## Plasmodium falciparum PF3D7_0908800 – Mitochondrial carrier protein, putative [Q8I364]

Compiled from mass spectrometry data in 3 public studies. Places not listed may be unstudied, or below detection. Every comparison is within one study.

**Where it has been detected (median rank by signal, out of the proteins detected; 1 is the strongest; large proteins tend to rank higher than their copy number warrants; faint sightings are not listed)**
- gametocytes  #2000 of 4300 (1 study)
- cultured cells  #1900 of 3800 (2 studies, 1500 to 2400)
- asexual blood stage (Plasmodium falciparum with Homo sapiens)  #2600 of 5900 (1 study)